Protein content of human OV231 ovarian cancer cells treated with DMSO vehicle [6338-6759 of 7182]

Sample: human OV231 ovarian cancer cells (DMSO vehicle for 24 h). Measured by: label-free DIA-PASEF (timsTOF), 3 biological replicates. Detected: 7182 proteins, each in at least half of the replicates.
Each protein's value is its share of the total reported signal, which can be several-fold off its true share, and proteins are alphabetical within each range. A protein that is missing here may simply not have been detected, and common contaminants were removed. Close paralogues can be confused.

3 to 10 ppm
Lysosomal cobalamin transporter ABCD4 (ABCD4); BRCA1-A complex subunit Abraxas 1 (ABRAXAS1); BRISC complex subunit Abraxas 2 (ABRAXAS2); Adrenocortical dysplasia protein homolog (ACD); Lysophosphatidic acid phosphatase type 6 (ACP6); Arf-GAP with GTPase, ANK repeat and PH domain-containing protein 3 (AGAP3); Protein argonaute-1 (AGO1); Allograft inflammatory factor 1-like (AIF1L); A-kinase anchor protein 10, mitochondrial (AKAP10); Delta-aminolevulinic acid dehydratase (ALAD); UDP-N-acetylglucosamine transferase subunit ALG14 (ALG14); Activating molecule in BECN1-regulated autophagy protein 1 (AMBRA1); S-adenosylmethionine decarboxylase proenzyme (AMD1); Ankyrin repeat domain-containing protein 39 (ANKRD39); Ankyrin repeat and sterile alpha motif domain-containing protein 1B (ANKS1B); Adenine nucleotide translocase lysine N-methyltransferase (ANTKMT); Anthrax toxin receptor 1 (ANTXR1).
AP-4 complex subunit sigma-1 (AP4S1); AP-5 complex subunit zeta-1 (AP5Z1); Amyloid beta precursor protein binding family B member 1 (APBB1); Adenomatous polyposis coli protein (APC); E3 ubiquitin-protein ligase ARIH2 (ARIH2); Protein ARK2N (ARK2N); Armadillo repeat-containing protein 8 (ARMC8); Ankyrin repeat and SOCS box protein 3 (ASB3); Ankyrin repeat and SOCS box protein 6 (ASB6); Tether containing UBX domain for GLUT4 (ASPSCR1); V-type proton ATPase 116 kDa subunit a 4 (ATP6V0A4); ATP synthase subunit C lysine N-methyltransferase (ATPSCKMT); Late secretory pathway protein AVL9 homolog (AVL9); Lactosylceramide 1,3-N-acetyl-beta-D-glucosaminyltransferase (B3GNT5); Beta-secretase 2 (BACE2); Transcription regulator protein BACH1 (BACH1); BAG family molecular chaperone regulator 1 (BAG1).
BRCA1-associated RING domain protein 1 (BARD1); Bargin (BARGIN/SH3BP1); Brain acid soluble protein 1 (BASP1); Breast cancer anti-estrogen resistance protein 1 (BCAR1); Branched-chain-amino-acid aminotransferase, cytosolic (BCAT1); BCL-6 corepressor-like protein 1 (BCORL1); Breakpoint cluster region protein (BCR); BET1 homolog (BET1); BET1-like protein (BET1L); Biogenesis of lysosome-related organelles complex 1 subunit 1 (BLOC1S1); Basic helix-loop-helix ARNT-like protein 1 (BMAL1); Bone morphogenetic protein 1 (BMP1); BMP-2-inducible protein kinase (BMP2K); Bisphosphoglycerate mutase (BPGM); Serine/threonine-protein kinase B-raf (BRAF); Breast cancer type 1 susceptibility protein (BRCA1); Breast cancer metastasis-suppressor 1-like protein (BRMS1L).
Biotinidase (BTD); Protein Njmu-R1 (C17orf75); Uncharacterized protein C1orf198 (C1orf198); Uncharacterized protein C1orf50 (C1orf50); C2 domain-containing protein 3 (C2CD3); UPF0538 protein C2orf76 (C2orf76); Carbonic anhydrase 2 (CA2); Calcineurin-binding protein cabin-1 (CABIN1); Calcium-binding and coiled-coil domain-containing protein 1 (CALCOCO1); Calcium/calmodulin-dependent protein kinase kinase 1 (CAMKK1); Carnosine N-methyltransferase (CARNMT1); Caspase-9 (CASP9); Coiled-coil domain-containing protein 174 (CCDC174); Coiled-coil domain-containing protein 32 (CCDC32); CCN family member 1 (CCN1); CD99 antigen-like protein 2 (CD99L2); Cdc42 effector protein 1 (CDC42EP1).
Cdc42 effector protein 2 (CDC42EP2); Cyclin-dependent kinase 16 (CDK16); Cyclin-dependent kinase 18 (CDK18); CDK5 regulatory subunit-associated protein 2 (CDK5RAP2); Cyclin-dependent kinase 4 inhibitor C (CDKN2C); DNA replication factor Cdt1 (CDT1); Cadherin EGF LAG seven-pass G-type receptor 1 (CELSR1); Centrosomal AT-AC splicing factor (CENATAC); Centromere protein Q (CENPQ); Centrosomal protein of 135 kDa (CEP135); Inactive glycosyltransferase 25 family member 3 (CERCAM); Choline kinase alpha (CHKA); Charged multivesicular body protein 4c (CHMP4C); CDGSH iron-sulfur domain-containing protein 3, mitochondrial (CISD3); Protein CLEC16A (CLEC16A); C-Maf-inducing protein (CMIP); CNK3/IPCEF1 fusion protein (CNK3/IPCEF1).
CCR4-NOT transcription complex subunit 7 (CNOT7); COMM domain-containing protein 9 (COMMD9); Cytochrome c oxidase assembly protein COX16 homolog, mitochondrial (COX16); Serine/threonine-protein phosphatase CPPED1 (CPPED1); Ceramide-1-phosphate transfer protein (CPTP); Probable serine carboxypeptidase CPVL (CPVL); DNA-directed RNA polymerase III subunit RPC9 (CRCP); cAMP-responsive element modulator (CREM); Cytokine receptor-like factor 3 (CRLF3); CREB-regulated transcription coactivator 1 (CRTC1); CREB-regulated transcription coactivator 3 (CRTC3); Macrophage colony-stimulating factor 1 (CSF1); Cystathionine gamma-lyase (CTH); Cytochrome P450 2U1 (CYP2U1); Cytohesin-1 (CYTH1); DDB1- and CUL4-associated factor 11 (DCAF11); DDB1- and CUL4-associated factor 5 (DCAF5).
Discoidin, CUB and LCCL domain-containing protein 2 (DCBLD2); m7GpppN-mRNA hydrolase (DCP2); DCN1-like protein 4 (DCUN1D4); DEP domain-containing protein 1A (DEPDC1); DNA fragmentation factor subunit beta (DFFB); Putative pre-mRNA-splicing factor ATP-dependent RNA helicase DHX32 (DHX32); Disks large-associated protein 4 (DLGAP4); Protein kintoun (DNAAF2); Auxilin (DNAJC6); Protein DPCD (DPCD); Dipeptidyl peptidase 2 (DPP7); Sister chromatid cohesion protein DCC1 (DSCC1); tRNA-dihydrouridine(16/17) synthase [NAD(P)(+)]-like (DUS1L); Segment polarity protein dishevelled homolog DVL-2 (DVL2); Dynein light chain Tctex-type 3 (DYNLT3); EEF1A lysine methyltransferase 4 (EEF1AKMT4); Eukaryotic translation initiation factor 1b (EIF1B).
Structure-specific endonuclease subunit EME1 (EME1); Cytosolic endo-beta-N-acetylglucosaminidase (ENGASE); Ectonucleotide pyrophosphatase/phosphodiesterase family member 1 (ENPP1); Nucleoside diphosphate phosphatase ENTPD5 (ENTPD5); Epsin-2 (EPN2); DNA excision repair protein ERCC-1 (ERCC1); ERI1 exoribonuclease 3 (ERI3); Glutamate-rich protein 1 (ERICH1); Endogenous retrovirus group K3 member 1 (ERVK3-1); Exocyst complex component 6 (EXOC6); Protein FAM118B (FAM118B); Protein FAM76B (FAM76B); Fanconi anemia group A protein (FANCA); FERM, ARHGEF and pleckstrin domain-containing protein 1 (FARP1); Fibrillin-2 (FBN2); F-box/LRR-repeat protein 12 (FBXL12); F-box/LRR-repeat protein 15 (FBXL15).
F-box only protein 21 (FBXO21); FYVE, RhoGEF and PH domain-containing protein 1 (FGD1); FIGNL1-interacting regulator of recombination and mitosis (FIRRM); Peptidyl-prolyl cis-trans isomerase FKBP11 (FKBP11); FK506-binding protein-like (FKBPL); Ketosamine-3-kinase (FN3KRP); Fucose-1-phosphate guanylyltransferase (FPGT); FERM domain-containing protein 6 (FRMD6); Frizzled-8 (FZD8); Gigaxonin (GAN); Guanine deaminase (GDA); ADP-ribosylation factor-binding protein GGA2 (GGA2); ARF GTPase-activating protein GIT2 (GIT2); Glutaredoxin-1 (GLRX); Glucocorticoid modulatory element-binding protein 2 (GMEB2); G patch domain-containing protein 11 (GPATCH11); G patch domain-containing protein 2 (GPATCH2).
G protein pathway suppressor 2 (GPS2); Genetic suppressor element 1 (GSE1); GSK3B-interacting protein (GSKIP); Glutathione S-transferase Mu 3 (GSTM3); Transcription factor IIIA (GTF3A); Host cell factor 2 (HCFC2); HEAT repeat-containing protein 5A (HEATR5A); E3 ubiquitin-protein ligase HECTD3 (HECTD3); Probable E3 ubiquitin-protein ligase HECTD4 (HECTD4); Protein HEG homolog 1 (HEG1); Methyltransferase HEMK2 (HEMK2); Protein Hikeshi (HIKESHI); Hyaluronan mediated motility receptor (HMMR); Checkpoint protein HUS1 (HUS1); DNA-binding protein inhibitor ID-1 (ID1); Alpha-L-iduronidase (IDUA); Interferon-induced helicase C domain-containing protein 1 (IFIH1).
Antiviral innate immune response effector IFIT1 (IFIT1); Interferon gamma receptor 1 (IFNGR1); Intraflagellar transport protein 20 homolog (IFT20); Inhibitor of nuclear factor kappa-B kinase subunit beta (IKBKB); Protein IMPACT (IMPACT); Inhibitor of growth protein 2 (ING2); Type II inositol 1,4,5-trisphosphate 5-phosphatase (INPP5B); Interleukin-1 receptor-associated kinase 1 (IRAK1); Integrin beta-2 (ITGB2); Integrin beta-3 (ITGB3); Inositol 1,4,5-trisphosphate receptor-interacting protein-like 2 (ITPRIPL2); Intersectin-1 (ITSN1); 2-oxoglutarate and iron-dependent oxygenase JMJD4 (JMJD4); KN motif and ankyrin repeat domain-containing protein 2 (KANK2); Histone acetyltransferase KAT6A (KAT6A); Kelch repeat and BTB domain-containing protein 6 (KBTBD6); BTB/POZ domain-containing adapter for CUL3-mediated RhoA degradation protein 3 (KCTD10).
BTB/POZ domain-containing protein KCTD9 (KCTD9); Putative monooxygenase p33MONOX (KIAA1191); Kinesin-like protein KIF18B (KIF18B); Kelch domain-containing protein 3 (KLHDC3); Kelch-like protein 11 (KLHL11); Kelch-like protein 13 (KLHL13); Kelch-like protein 7 (KLHL7); Kynurenine--oxoglutarate transaminase 1 (KYAT1); LINE-1 retrotransposable element ORF1 protein (L1RE1); Phospholysine phosphohistidine inorganic pyrophosphate phosphatase (LHPP); Leukemia inhibitory factor receptor (LIFR); Protein lin-7 homolog A (LIN7A); G-protein coupled receptor-associated protein LMBRD2 (LMBRD2); Phosphatidate phosphatase LPIN1 (LPIN1); Leucine-rich repeat and calponin homology domain-containing protein 1 (LRCH1); U7 snRNA-associated Sm-like protein LSm10 (LSM10); LysM and putative peptidoglycan-binding domain-containing protein 3 (LYSMD3).
Leucine zipper transcription factor-like protein 1 (LZTFL1); MAP kinase-activating death domain protein (MADD); Mucosa-associated lymphoid tissue lymphoma translocation protein 1 (MALT1); Beta-mannosidase (MANBA); Mitogen-activated protein kinase kinase kinase 7 (MAP3K7); Target of rapamycin complex 2 subunit MAPKAP1 (MAPKAP1); Muscleblind-like protein 2 (MBNL2); Myelin basic protein (MBP); Magnesium-dependent phosphatase 1 (MDP1); Mediator of RNA polymerase II transcription subunit 21 (MED21); Melanotransferrin (MELTF); N(6)-adenosine-methyltransferase non-catalytic subunit METTL14 (METTL14); Major facilitator superfamily domain-containing protein 8 (MFSD8); Uroporphyrinogen-III synthase (Mgu); MIF4G domain-containing protein (MIF4GD); Ubiquitin carboxyl-terminal hydrolase MINDY-1 (MINDY1); Mixed lineage kinase domain-like protein (MLKL).
Cyanocobalamin reductase / alkylcobalamin dealkylase (MMACHC); MOB kinase activator 3A (MOB3A); Adenylyltransferase and sulfurtransferase MOCS3 (MOCS3); MORC family CW-type zinc finger protein 3 (MORC3); Myotubularin (MTM1); Matrix-remodeling-associated protein 7 (MXRA7); Myb-related protein B (MYBL2); Myosin-11 (MYH11); Myosin-7 (MYH7); Myosin light chain kinase, smooth muscle (MYLK); SOSS complex subunit B1 (NABP2); Glutamine-dependent NAD(+) synthetase (NADSYN1); Probable N-acetyltransferase 14 (NAT14); N-acetylaspartate synthetase (NAT8L); Neurobeachin-like protein 2 (NBEAL2); NADPH-dependent diflavin oxidoreductase 1 (NDOR1); Sialidase-3 (NEU3).
Neurofibromin (NF1); Nischarin (NISCH); NmrA-like family domain-containing protein 1 (NMRAL1); Neurogenic locus notch homolog protein 1 (NOTCH1); Oxysterols receptor LXR-beta (NR1H2/NR1H3); Nuclear receptor subfamily 2 group C member 2 (NR2C2); Pro-neuregulin-1, membrane-bound isoform (NRG1); Histone-lysine N-methyltransferase, H3 lysine-36 specific (NSD1); Nucleoredoxin (NXN); ADP-ribose glycohydrolase OARD1 (OARD1); ORC ubiquitin ligase 1 (OBI1); Centriole and centriolar satellite protein OFD1 (OFD1); Optineurin (OPTN); OTU domain-containing protein 5 (OTUD5); Oxidoreductase-like domain-containing protein 1 (OXLD1); Protein mono-ADP-ribosyltransferase PARP9 (PARP9); Beta-parvin (PARVB).
Paired box protein Pax-6 (PAX6); mRNA (2'-O-methyladenosine-N(6)-)-methyltransferase (PCIF1); Proprotein convertase subtilisin/kexin type 6 (PCSK6); 3-phosphoinositide-dependent protein kinase 1 (PDPK1); Protein PET117 homolog, mitochondrial (PET117); Peroxisomal membrane protein 11A (PEX11A); PiggyBac transposable element-derived protein 3 (PGBD3); Glucose 1,6-bisphosphate synthase (PGM2L1); PHD finger protein 1 (PHF1); PHD finger protein 19 (PHF19); PHD finger protein 20 (PHF20); PHD finger protein 21A (PHF21A); Phosphorylase b kinase regulatory subunit alpha, skeletal muscle isoform (PHKA1); Phytanoyl-CoA dioxygenase domain-containing protein 1 (PHYHD1); Phosphatidylinositol N-acetylglucosaminyltransferase subunit H (PIGH); Phosphatidylinositol 4-phosphate 3-kinase C2 domain-containing subunit beta (PIK3C2B); 1-phosphatidylinositol 3-phosphate 5-kinase (PIKFYVE).
1-phosphatidylinositol 4,5-bisphosphate phosphodiesterase delta-3 (PLCD3); Pleckstrin homology domain-containing family F member 2 (PLEKHF2); Plexin-B1 (PLXNB1); Polyamine-modulated factor 1 (PMF1); Podocalyxin-like protein 2 (PODXL2); DNA-directed RNA polymerase III subunit RPC10 (POLR3K); Protein phosphatase 1H (PPM1H); Protein phosphatase 1L (PPM1L); Protein phosphatase 1 regulatory subunit 21 (PPP1R21); Serine/threonine-protein phosphatase 2A catalytic subunit beta isoform (PPP2CB); Calcineurin subunit B type 1 (PPP3R1); Phosphoribosyl pyrophosphate synthase-associated protein 1 (PRPSAP1); Testisin (PRSS21); Protein prenyltransferase alpha subunit repeat-containing protein 1 (PTAR1); Prostaglandin G/H synthase 2 (PTGS2); Tyrosine-protein phosphatase non-receptor type 12 (PTPN12); Tyrosine-protein phosphatase non-receptor type 6 (PTPN6).
Pyrroline-5-carboxylate reductase 1, mitochondrial (PYCR1); Geranylgeranyl transferase type-2 subunit alpha (RABGGTA); Guanine nucleotide exchange factor MSS4 (RABIF); DNA repair protein RAD51 homolog 3 (RAD51C); DNA repair and recombination protein RAD54B (RAD54B); Ral GTPase-activating protein subunit alpha-1 (RALGAPA1); Ran-binding protein 10 (RANBP10); Ran-binding protein 9 (RANBP9); Ran guanine nucleotide release factor (RANGRF); Ras GTPase-activating protein 2 (RASA2); ATP-dependent DNA helicase Q4 (RECQL4); Receptor expression-enhancing protein 2 (REEP2); RAB11-binding protein RELCH (RELCH); RE1-silencing transcription factor (REST); Rho-related BTB domain-containing protein 3 (RHOBTB3); Chaperone Ric-8B (RIC8B); RILP-like protein 1 (RILPL1).
RAB7A-interacting MON1-CCZ1 complex subunit 1 (RIMOC1); RecQ-mediated genome instability protein 1 (RMI1); Ribonuclease H2 subunit B (RNASEH2B); Ribonuclease H2 subunit C (RNASEH2C); E3 ubiquitin-protein ligase RNF10 (RNF10); E3 ubiquitin-protein ligase RNF14 (RNF14); E3 ubiquitin-protein ligase RNF168 (RNF168); E3 ubiquitin-protein ligase RNF31 (RNF31); E3 ubiquitin-protein ligase RNFT1 (RNFT1); Ribonuclease P protein subunit p14 (RPP14); Ribosomal protein S6 kinase alpha-5 (RPS6KA5); Arginine/serine-rich coiled-coil protein 2 (RSRC2); RWD domain-containing protein 2B (RWDD2B); SAC3 domain-containing protein 1 (SAC3D1); Secernin-2 (SCRN2); Splicing regulator SDE2 (SDE2); Succinate dehydrogenase assembly factor 3, mitochondrial (SDHAF3).
SEC14-like protein 2 (SEC14L2); Selenocysteine insertion sequence-binding protein 2 (SECISBP2); Selenoprotein H (SELENOH); Semaphorin-4B (SEMA4B); Selenide, water dikinase 2 (SEPHS2); Neuroserpin (SERPINI1); SET domain-containing protein 9 (SETD9); Small glutamine-rich tetratricopeptide repeat-containing protein beta (SGTB); SH3 domain-binding protein 4 (SH3BP4); SH3 domain-containing kinase-binding protein 1 (SH3KBP1); SH3 and PX domain-containing protein 2B (SH3PXD2B); Signal-induced proliferation-associated 1-like protein 3 (SIPA1L3); NAD-dependent protein deacetylase sirtuin-2 (SIRT2); Superkiller complex protein 3 (SKIC3); SLAIN motif-containing protein 2 (SLAIN2); Long-chain fatty acid transport protein 3 (SLC27A3); Solute carrier organic anion transporter family member 4A1 (SLCO4A1).
E3 ubiquitin-protein ligase SMURF2 (SMURF2); N-lysine methyltransferase SMYD2 (SMYD2); Synaptosomal-associated protein 47 (SNAP47); snRNA-activating protein complex subunit 1 (SNAPC1); Alpha-synuclein (SNCA); Gamma-synuclein (SNCG); U11/U12 small nuclear ribonucleoprotein 25 kDa protein (SNRNP25); U11/U12 small nuclear ribonucleoprotein 35 kDa protein (SNRNP35); U11/U12 small nuclear ribonucleoprotein 48 kDa protein (SNRNP48); Alpha-1-syntrophin (SNTA1); Sorting nexin-24 (SNX24); VPS10 domain-containing receptor SorCS2 (SORCS2); SPARC (SPARC); Spastin (SPAST); Spindlin interactor and repressor of chromatin-binding protein (SPINDOC); Protein spire homolog 1 (SPIRE1); Sprouty-related, EVH1 domain-containing protein 2 (SPRED2).
SLIT-ROBO Rho GTPase-activating protein 1 (SRGAP1); SS18-like protein 2 (SS18L2); Protein phosphatase Slingshot homolog 3 (SSH3); Alpha-N-acetyl-neuraminyl-2,3-beta-galactosyl-1,3-N-acetyl-galactosaminide alpha-2,6-sialyltransferase (ST6GALNAC4); Double-stranded RNA-binding protein Staufen homolog 2 (STAU2); Serine/threonine-protein kinase 38-like (STK38L); Syntaxin-2 (STX2); Syntaxin-binding protein 4 (STXBP4); Small ubiquitin-related modifier 3 (SUMO3); Rho GTPase-activating protein SYDE1 (SYDE1); Synergin gamma (SYNRG); SUZ RNA-binding domain-containing (SZRD1); Serine/threonine-protein kinase TAO3 (TAOK3); Threonine--tRNA ligase 2, cytoplasmic (TARS3); Deoxyribonuclease TATDN3 (TATDN3); TBC1 domain family member 13 (TBC1D13); TBC1 domain family member 23 (TBC1D23).
TBC1 domain family member 9 (TBC1D9); TATA box-binding protein-like 1 (TBPL1); T-complex protein 11-like protein 1 (TCP11L1); Poly(A) RNA polymerase GLD2 (TENT2); AP-4 complex accessory subunit Tepsin (TEPSIN); Transforming growth factor beta-1-induced transcript 1 protein (TGFB1I1); Tight junction-associated protein 1 (TJAP1); Transmembrane channel-like protein 6 (TMC6); Transmembrane and coiled-coil domains protein 1 (TMCC1); Transmembrane protein 132A (TMEM132A); Transmembrane protein 164 (TMEM164); Transmembrane protein 263 (TMEM263); TNFAIP3-interacting protein 1 (TNIP1); Two pore channel protein 1 (TPCN1); Trafficking protein particle complex subunit 12 (TRAPPC12); Trafficking protein particle complex subunit 2 (TRAPPC2/TRAPPC2B); E3 ubiquitin-protein ligase TRIM21 (TRIM21).
tRNA (adenine(58)-N(1))-methyltransferase, mitochondrial (TRMT61B); Tuberin (TSC2); tRNA-splicing endonuclease subunit Sen15 (TSEN15); Tetraspanin-4 (TSPAN4); Tetratricopeptide repeat protein 14 (TTC14); Dual specificity protein kinase TTK (TTK); Tubulin polyglutamylase TTLL5 (TTLL5); Ubiquitin domain-containing protein UBFD1 (UBFD1); UL16-binding protein 2 (ULBP2); UL16-binding protein 3 (ULBP3); RING finger protein unkempt homolog (UNK); Uridine phosphorylase 1 (UPP1); Ubiquitin carboxyl-terminal hydrolase 4 (USP4); USP6 N-terminal-like protein (USP6NL); Vasorin (VASN); Vascular endothelial zinc finger 1 (VEZF1); Intermembrane lipid transfer protein VPS13D (VPS13D).
Vacuolar protein sorting-associated protein 37A (VPS37A); Vacuolar protein sorting-associated protein 51 homolog (VPS51); WASH complex subunit 2A (WASHC2A); WD repeat-containing protein 20 (WDR20); Winged helix repair factor 1 (WHR1); WD repeat domain phosphoinositide-interacting protein 2 (WIPI2); Zinc finger CCCH domain-containing protein 3 (ZC3H3); rRNA N(6)-adenosine-methyltransferase ZCCHC4 (ZCCHC4); AN1-type zinc finger protein 6 (ZFAND6); Zinc finger FYVE domain-containing protein 1 (ZFYVE1); Zinc finger protein 22 (ZNF22); Zinc finger protein 277 (ZNF277); Zinc finger protein 646 (ZNF646); Protein zwilch homolog (ZWILCH).